## HexCer 24:1;O

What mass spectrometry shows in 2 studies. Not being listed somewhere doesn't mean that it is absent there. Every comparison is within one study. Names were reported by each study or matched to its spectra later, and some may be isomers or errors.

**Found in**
• epididymal adipose tissue (Mus musculus) — 1 study
• cerebral cortex (Mus musculus) — 1 study
• liver (Mus musculus) — 1 study
• skeletal muscle (Mus musculus) — 1 study

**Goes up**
• aged (112 weeks) vs young (8 weeks) — cerebral cortex of male C57BL/6J mice — 2.1× (n=5)
• aged (112 weeks) vs young (8 weeks) — femoral muscle of male C57BL/6J mice — 1.8× (n=5)

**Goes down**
• aged (112 weeks) vs young (8 weeks) — liver of male C57BL/6J mice — 1.6× (n=5)